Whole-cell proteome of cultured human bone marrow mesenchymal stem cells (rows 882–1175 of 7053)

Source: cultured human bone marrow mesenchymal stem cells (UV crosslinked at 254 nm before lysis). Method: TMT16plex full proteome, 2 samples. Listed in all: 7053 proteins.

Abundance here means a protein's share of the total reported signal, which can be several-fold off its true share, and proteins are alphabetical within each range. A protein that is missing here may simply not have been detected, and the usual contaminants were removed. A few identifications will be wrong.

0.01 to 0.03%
ATP-binding cassette sub-family D member 3 (ABCD3) [P28288]; ATP-binding cassette sub-family F member 2 (ABCF2) [Q9UG63]; Active breakpoint cluster region-related protein (ABR) [A0A0G2JQ41]; Very long-chain specific acyl-CoA dehydrogenase, mitochondrial (ACADVL) [P49748]; Golgi resident protein GCP60 (ACBD3) [Q9H3P7]; Cytosolic acyl coenzyme A thioester hydrolase (ACOT7) [O00154]; Peroxisomal acyl-coenzyme A oxidase 1 (ACOX1) [Q15067]; Fatty acid CoA ligase Acsl3 (ACSL3) [O95573]; Actin-like protein 6A (ACTL6A) [O96019]; ATPase family gene 2 protein homolog A (AFG2A) [Q8NB90]; Alkyldihydroxyacetonephosphate synthase, peroxisomal (AGPS) [O00116]; Apoptosis-inducing factor 1, mitochondrial (AIFM1) [O95831]; Aminoacyl tRNA synthase complex-interacting multifunctional protein 1 (AIMP1) [Q12904]; Adenylate kinase 2, mitochondrial (AK2) [F8W1A4]; GTP:AMP phosphotransferase AK3, mitochondrial (AK3) [Q9UIJ7]; Aldo-keto reductase family 1 member A1 (AKR1A1) [P14550]; Aldo-keto reductase family 1 member B1 (AKR1B1) [P15121]; CD166 antigen (ALCAM) [Q13740]; 4-trimethylaminobutyraldehyde dehydrogenase (ALDH9A1) [P49189]; Ankyrin repeat and LEM domain-containing protein 2 (ANKLE2) [Q86XL3]; Ankyrin repeat domain-containing protein 17 (ANKRD17) [O75179]; Annexin A11 (ANXA11) [P50995]; Annexin A7 (ANXA7) [P20073]; AP-1 complex subunit beta-1 (AP1B1) [Q10567]; DNA-(apurinic or apyrimidinic site) lyase (APEX1) [G3V3M6].
RNA helicase aquarius (AQR) [O60306]; ADP-ribosylation factor 4 (ARF4) [P18085]; ADP-ribosylation factor GTPase-activating protein 2 (ARFGAP2) [G5E9L0]; Rho GTPase-activating protein 17 (ARHGAP17) [Q68EM7]; Asparagine synthetase [glutamine-hydrolyzing] (ASNS) [P08243]; Atlastin-3 (ATL3) [F5H6I7]; BAG family molecular chaperone regulator 3 (BAG3) [O95817]; Branched-chain-amino-acid aminotransferase, cytosolic (BCAT1) [P54687]; BRCA2 and CDKN1A-interacting protein (BCCIP) [Q9P287]; Dual E2 ubiquitin-conjugating enzyme/E3 ubiquitin-protein ligase BIRC6 (BIRC6) [Q9NR09]; Bleomycin hydrolase (BLMH) [Q13867]; Basigin (BSG) [P35613]; Transcription factor BTF3 (BTF3) [P20290]; Transcription factor BTF3 (BTF3L4) [E9PL10]; Mitotic checkpoint protein BUB3 (BUB3) [O43684]; Caveolin-1 (CAV1) [Q03135]; Cell division cycle and apoptosis regulator protein 1 (CCAR1) [Q8IX12]; Serine/threonine-protein kinase MRCK beta (CDC42BPB) [H0YLY0]; Parafibromin (CDC73) [Q6P1J9]; Cadherin-11 (CDH11) [P55287]; Cyclin-dependent kinase 1 (CDK1) [P06493]; CCAAT/enhancer-binding protein zeta (CEBPZ) [Q03701]; Cofilin-2 (CFL2) [Q9Y281]; Charged multivesicular body protein 2a (CHMP2A) [O43633]; Cysteine and histidine-rich domain-containing protein 1 (CHORDC1) [Q9UHD1].
Citron Rho-interacting kinase (CIT) [O14578]; CLIP-associating protein 1 (CLASP1) [C9JP76]; Cytosolic non-specific dipeptidase (CNDP2) [Q96KP4]; Collagen alpha-1(V) chain (COL5A1) [P20908]; Catechol O-methyltransferase (COMT) [P21964]; COP9 signalosome complex subunit 3 (COPS3) [Q9UNS2]; Adapter molecule crk (CRK) [P46108]; Cartilage-associated protein (CRTAP) [O75718]; Casein kinase II subunit alpha (CSNK2A1) [E7EU96]; Chondroitin sulfate proteoglycan 4 (CSPG4) [Q6UVK1]; CTP synthase 1 (CTPS1) [P17812]; CXXC motif containing zinc binding protein (CZIB) [Q9NWV4]; Dynactin subunit 3 (DCTN3) [O75935]; ATP-dependent RNA helicase DDX24 (DDX24) [G3V529]; Probable ATP-dependent RNA helicase DDX27 (DDX27) [Q96GQ7]; Protein DEK (DEK) [P35659]; ATP-dependent DNA/RNA helicase DHX36 (DHX36) [Q9H2U1]; Probable ATP-dependent RNA helicase DHX37 (DHX37) [F5H3Y4]; Dihydrolipoyl dehydrogenase, mitochondrial (DLD) [P09622]; DnaJ homolog subfamily A member 2 (DNAJA2) [O60884]; DnaJ homolog subfamily C member 9 (DNAJC9) [Q8WXX5]; Developmentally-regulated GTP-binding protein 1 (DRG1) [Q9Y295]; Cytoplasmic dynein 1 intermediate chain 2 (DYNC1I2) [Q13409]; Cytoplasmic dynein 1 light intermediate chain 2 (DYNC1LI2) [O43237]; EBNA1 binding protein 2, isoform CRA_d (EBNA1BP2) [H7C2Q8].
EH domain-binding protein 1 (EHBP1) [Q8NDI1]; Interferon-induced, double-stranded RNA-activated protein kinase (EIF2AK2) [P19525]; Band 4.1-like protein 2 (EPB41L2) [O43491]; Ephrin type-A receptor 2 (EPHA2) [P29317]; Epidermal growth factor receptor substrate 15-like 1 (EPS15L1) [M0QY01]; Epidermal growth factor receptor kinase substrate 8 (EPS8) [Q12929]; Erlin-2 (ERLIN2) [E5RHW4]; S-formylglutathione hydrolase (ESD) [P10768]; Extended synaptotagmin-2 (ESYT2) [A0A087WXU3]; Eukaryotic peptide chain release factor subunit 1 (ETF1) [P62495]; Exocyst complex component 8 (EXOC8) [Q8IYI6]; Fatty acid-binding protein, heart (FABP3) [P05413]; Protein FAM50A (FAM50A) [Q14320]; Prolyl endopeptidase FAP (FAP) [A0A0D9SEN1]; Squalene synthase (FDFT1) [P37268]; NADPH:adrenodoxin oxidoreductase, mitochondrial (FDXR) [P22570]; FH1/FH2 domain-containing protein 1 (FHOD1) [Q9Y613]; Fibronectin type-III domain-containing protein 3A (FNDC3A) [Q9Y2H6]; Protein furry homolog-like (FRYL) [O94915]; Ferritin heavy chain (FTH1) [P02794]; Cyclin-G-associated kinase (GAK) [O14976]; Glutamate--cysteine ligase regulatory subunit (GCLM) [P48507]; Gem-associated protein 4 (GEMIN4) [I3L2C7]; GRB10-interacting GYF protein 2 (GIGYF2) [Q6Y7W6]; Gap junction alpha-1 protein (GJA1) [P17302].
Glutamate dehydrogenase 1, mitochondrial (GLUD1) [P00367]; Guanine nucleotide-binding protein G(s) subunit alpha isoforms short (GNAS) [P63092]; Nucleolar GTP-binding protein 2 (GNL2) [Q13823]; Glucosamine 6-phosphate N-acetyltransferase (GNPNAT1) [Q96EK6]; N-acetylglucosamine-6-sulfatase (GNS) [P15586]; Golgin subfamily A member 5 (GOLGA5) [Q8TBA6]; Golgi integral membrane protein 4 (GOLIM4) [O00461]; GrpE protein homolog 1, mitochondrial (GRPEL1) [Q9HAV7]; Glutathione reductase, mitochondrial (GSR) [P00390]; Glutathione S-transferase Mu 3 (GSTM3) [P21266]; General transcription factor IIF subunit 2 (GTF2F2) [P13984]; HBS1-like protein (HBS1L) [Q9Y450]; Hexokinase-2 (HK2) [P52789]; High mobility group protein B1 (HMGB1) [P09429]; Heme oxygenase 2 (HMOX2) [A0A087WT44]; Heterogeneous nuclear ribonucleoprotein H (HNRNPH1) [G8JLB6]; Heterogeneous nuclear ribonucleoprotein R (HNRNPR) [O43390]; Heat shock 70 kDa protein 1B (HSPA1B) [A0A0G2JIW1]; Basement membrane-specific heparan sulfate proteoglycan core protein (HSPG2) [P98160]; Insulin-like growth factor 2 mRNA-binding protein 3 (IGF2BP3) [O00425]; Protein Red (IK) [Q13123]; Inosine-5'-monophosphate dehydrogenase (IMPDH1) [C9J381]; Importin-4 (IPO4) [Q8TEX9]; Importin-9 (IPO9) [Q96P70]; Ras GTPase-activating-like protein IQGAP3 (IQGAP3) [Q86VI3].
Integrin alpha-3 (ITGA3) [P26006]; Kinesin-like protein KIF15 (KIF15) [Q9NS87]; Kinesin-like protein KIF2A (KIF2A) [O00139]; Kinetochore-associated protein 1 (KNTC1) [P50748]; Importin subunit alpha-1 (KPNA2) [P52292]; Delta(14)-sterol reductase LBR (LBR) [Q14739]; Mitochondrial proton/calcium exchanger protein (LETM1) [O95202]; Lipoma-preferred partner (LPP) [Q93052]; Leucine-rich repeat-containing protein 47 (LRRC47) [Q8N1G4]; E3 ubiquitin-protein ligase listerin (LTN1) [O94822]; Core histone macro-H2A.1 (MACROH2A1) [O75367]; Methionine adenosyltransferase 2 subunit beta (MAT2B) [Q9NZL9]; LRP chaperone MESD (MESD) [Q14696]; [F-actin]-monooxygenase MICAL1 (MICAL1) [Q8TDZ2]; Neprilysin (MME) [P08473]; Mannosyl-oligosaccharide glucosidase (MOGS) [C9JDQ1]; Protein MON2 homolog (MON2) [Q7Z3U7]; Large ribosomal subunit protein bL17m (MRPL17) [Q9NRX2]; DNA mismatch repair protein Msh2 (MSH2) [P43246]; DNA mismatch repair protein Msh6 (MSH6) [P52701]; Methionine synthase (MTR) [Q99707]; Diphosphomevalonate decarboxylase (MVD) [P53602]; Unconventional myosin-VI (MYO6) [A0A0A0MRM8]; N-alpha-acetyltransferase 50 (NAA50) [E7EQ69]; Nucleosome assembly protein 1-like 1 (NAP1L1) [B7Z9C2].
Asparagine--tRNA ligase, cytoplasmic (NARS) [K7EJ19]; Asparagine--tRNA ligase, cytoplasmic (NARS1) [O43776]; NADH dehydrogenase [ubiquinone] 1 alpha subcomplex assembly factor 2 (NDUFAF2) [Q8N183]; NADH dehydrogenase [ubiquinone] iron-sulfur protein 2, mitochondrial (NDUFS2) [O75306]; Nuclear factor NF-kappa-B p100 subunit (NFKB2) [Q00653]; Omega-amidase NIT2 (NIT2) [Q9NQR4]; RNA-binding protein NOB1 (NOB1) [Q9ULX3]; Nuclear protein localization protein 4 homolog (NPLOC4) [Q8TAT6]; Nucleobindin-1 (NUCB1) [Q02818]; Nucleobindin-2 (NUCB2) [P80303]; NudC domain-containing protein 1 (NUDCD1) [Q96RS6]; Nuclear pore complex protein Nup133 (NUP133) [Q8WUM0]; Nucleoporin p54 (NUP54) [Q7Z3B4]; Dynamin-like GTPase OPA1, mitochondrial (OPA1) [O60313]; Oxysterol-binding protein 1 (OSBP) [P22059]; Prolyl 3-hydroxylase 1 (P3H1) [Q32P28]; Polyadenylate-binding protein 4 (PABPC4) [Q13310]; Bifunctional 3'-phosphoadenosine 5'-phosphosulfate synthase 1 (PAPSS1) [O43252]; Parkinson disease protein 7 (PARK7) [Q99497]; Alpha-parvin (PARVA) [J3KNQ4]; Lymphokine-activated killer T-cell-originated protein kinase (PBK) [Q96KB5]; Pyruvate carboxylase, mitochondrial (PC) [P11498]; Pericentriolar material 1 protein (PCM1) [Q15154]; Programmed cell death protein 5 (PDCD5) [O14737]; Pyruvate dehydrogenase E1 component subunit alpha, somatic form, mitochondrial (PDHA1) [P08559].
Pyruvate dehydrogenase E1 component subunit beta, mitochondrial (PDHB) [P11177]; PDZ and LIM domain protein 4 (PDLIM4) [P50479]; Xaa-Pro dipeptidase (PEPD) [P12955]; D-3-phosphoglycerate dehydrogenase (PHGDH) [O43175]; Serine/threonine-protein kinase N2 (PKN2) [Q16513]; Polyribonucleotide nucleotidyltransferase 1, mitochondrial (PNPT1) [Q8TCS8]; DNA-directed RNA polymerase I subunit RPA1 (POLR1A) [O95602]; Protein phosphatase methylesterase 1 (PPME1) [Q9Y570]; Phostensin (PPP1R18) [Q6NYC8]; Serine/threonine-protein phosphatase 2A 56 kDa regulatory subunit delta isoform (PPP2R5D) [Q14738]; Protein phosphatase 3 catalytic subunit alpha (PPP3CA) [Q08209]; cAMP-dependent protein kinase type II-alpha regulatory subunit (PRKAR2A) [P13861]; Protein kinase C alpha type (PRKCA) [P17252]; Pre-mRNA-processing factor 19 (PRPF19) [Q9UMS4]; U4/U6 small nuclear ribonucleoprotein Prp31 (PRPF31) [Q8WWY3]; Pre-mRNA-processing factor 6 (PRPF6) [O94906]; Phosphoserine aminotransferase (PSAT1) [Q9Y617]; PC4 and SFRS1-interacting protein (PSIP1) [O75475]; Proteasome subunit alpha type-7 (PSMA7) [O14818]; Proteasome subunit beta type-2 (PSMB2) [P49721]; Proteasome subunit beta type-3 (PSMB3) [A0A087WUL2]; Tyrosine-protein phosphatase non-receptor type 11 (PTPN11) [A0A0U1RRI0]; Tyrosine-protein phosphatase non-receptor type 12 (PTPN12) [Q05209]; Tyrosine-protein phosphatase non-receptor type 14 (PTPN14) [Q15678]; Pumilio homolog 1 (PUM1) [Q14671].
Paxillin (PXN) [F5GZ78]; Glutamine--tRNA ligase (QARS) [B4DDN1]; Glutamine--tRNA ligase (QARS1) [P47897]; Ras-related protein Rab-10 (RAB10) [P61026]; Ras-related protein Rab-14 (RAB14) [P61106]; Rab3 GTPase-activating protein catalytic subunit (RAB3GAP1) [Q15042]; Rab GTPase-activating protein 1 (RABGAP1) [Q9Y3P9]; RNA-binding protein 12 (RBM12) [Q9NTZ6]; Splicing factor 45 (RBM17) [Q96I25]; RNA-binding protein 39 (RBM39) [Q14498]; RNA-binding motif protein, X chromosome (RBMX) [P38159]; RalBP1-associated Eps domain-containing protein 1 (REPS1) [Q96D71]; All-trans-retinol 13,14-reductase (RETSAT) [Q6NUM9]; Ribonuclease inhibitor (RNH1) [P13489]; 60S ribosomal protein L27 (RPL27) [K7ELC7]; Large ribosomal subunit protein eL43 (RPL37A) [P61513]; Ribosomal RNA processing protein 1 homolog B (RRP1B) [Q14684]; Ribosomal L1 domain-containing protein 1 (RSL1D1) [O76021]; Reticulon-4 (RTN4) [Q9NQC3]; RNA transcription, translation and transport factor protein (RTRAF) [Q9Y224]; Phosphatidylinositol-3-phosphatase SAC1 (SACM1L) [Q9NTJ5]; Squamous cell carcinoma antigen recognized by T-cells 3 (SART3) [F8VV04]; Ribosome maturation protein SBDS (SBDS) [A0A087X020]; Stearoyl-CoA desaturase (SCD) [O00767]; N-terminal kinase-like protein (SCYL1) [E9PS17].
Protein transport protein Sec24C (SEC24C) [P53992]; Glia-derived nexin (SERPINE2) [P07093]; Splicing factor 1 (SF1) [H7C561]; Sideroflexin-1 (SFXN1) [Q9H9B4]; SH3 domain-binding glutamic acid-rich-like protein 3 (SH3BGRL3) [A0A087WV23]; Endophilin-B1 (SH3GLB1) [A0A087WW40]; Monocarboxylate transporter 4 (SLC16A3) [O15427]; 4F2 cell-surface antigen heavy chain (SLC3A2) [F5GZS6]; SWI/SNF-related matrix-associated actin-dependent regulator of chromatin subfamily A member 5 (SMARCA5) [O60264]; Spermine synthase (SMS) [P52788]; U2 small nuclear ribonucleoprotein A' (SNRPA1) [P09661]; Small nuclear ribonucleoprotein Sm D2 (SNRPD2) [K7EJB5]; SNW domain-containing protein 1 (SNW1) [Q13573]; Sorting nexin-2 (SNX2) [O60749]; Protein SON (SON) [P18583]; Cytospin-A (SPECC1L) [Q69YQ0]; Spermidine synthase (SRM) [P19623]; Serine/arginine-rich splicing factor 3 (SRSF3) [P84103]; Serine/arginine-rich-splicing factor 7 (SRSF7) [C9JAB2]; Single-stranded DNA-binding protein, mitochondrial (SSBP1) [A0A0G2JLD8]; Double-stranded RNA-binding protein Staufen homolog 1 (STAU1) [O95793]; Serine/threonine-protein kinase 10 (STK10) [O94804]; Stathmin (STMN1) [P16949]; Dolichyl-diphosphooligosaccharide--protein glycosyltransferase subunit STT3A (STT3A) [P46977]; Dolichyl-diphosphooligosaccharide--protein glycosyltransferase subunit STT3B (STT3B) [Q8TCJ2].
Syntaxin-binding protein 1 (STXBP1) [P61764]; Transcription elongation factor SPT6 (SUPT6H) [Q7KZ85]; Supervillin (SVIL) [O95425]; Switch-associated protein 70 (SWAP70) [Q9UH65]; Nesprin-2 (SYNE2) [Q8WXH0]; Tubulin-specific chaperone A (TBCA) [E5RIW3]; FAST kinase domain-containing protein 4 (TBRG4) [Q969Z0]; Transcription elongation regulator 1 (TCERG1) [O14776]; Testin (TES) [Q9UGI8]; Testis-expressed protein 10 (TEX10) [Q9NXF1]; Thimet oligopeptidase (THOP1) [P52888]; Transmembrane 9 superfamily member 2 (TM9SF2) [Q99805]; TATA element modulatory factor (TMF1) [A0A0A0MTG4]; Tropomodulin-3 (TMOD3) [Q9NYL9]; Thioredoxin-related transmembrane protein 1 (TMX1) [Q9H3N1]; Tensin-1 (TNS1) [E9PGF5]; DNA topoisomerase 2-alpha (TOP2A) [P11388]; Torsin-1A-interacting protein 1 (TOR1AIP1) [Q5JTV8]; E3 ubiquitin/ISG15 ligase TRIM25 (TRIM25) [Q14258]; tRNA methyltransferase 10 homolog C (TRMT10C) [Q7L0Y3]; Pre-rRNA-processing protein TSR1 homolog (TSR1) [Q2NL82]; Twinfilin-1 (TWF1) [Q12792]; Alpha-taxilin (TXLNA) [P40222]; Splicing factor U2AF 65 kDa subunit (U2AF2) [P26368]; Ubiquitin-conjugating enzyme E2 N (UBE2N) [P61088].
Ubiquitin-protein ligase E3A (UBE3A) [Q05086]; Ubiquitin carboxyl-terminal hydrolase 10 (USP10) [Q14694]; Ubiquitin carboxyl-terminal hydrolase 47 (USP47) [Q96K76]; Ubiquitin carboxyl-terminal hydrolase 5 (USP5) [P45974]; U3 small nucleolar RNA-associated protein 15 homolog (UTP15) [Q8TED0]; U3 small nucleolar RNA-associated protein 4 homolog (UTP4) [H3BSH7]; Vesicle-associated membrane protein-associated protein A (VAPA) [Q9P0L0]; Synaptic vesicle membrane protein VAT-1 homolog (VAT1) [Q99536]; WASH complex subunit 5 (WASHC5) [Q12768]; WD repeat-containing protein 44 (WDR44) [Q5JSH3]; Serine/threonine-protein kinase WNK1 (WNK1) [F5GWT4]; Exportin-5 (XPO5) [Q9HAV4]; Exportin-7 (XPO7) [E7ESC6]; Exportin-T (XPOT) [O43592]; YLP motif-containing protein 1 (YLPM1) [P49750]; 14-3-3 protein eta (YWHAH) [Q04917]; Zinc finger CCCH domain-containing protein 15 (ZC3H15) [Q8WU90]; CAAX prenyl protease 1 homolog (ZMPSTE24) [O75844]; Centromere/kinetochore protein zw10 homolog (ZW10) [O43264].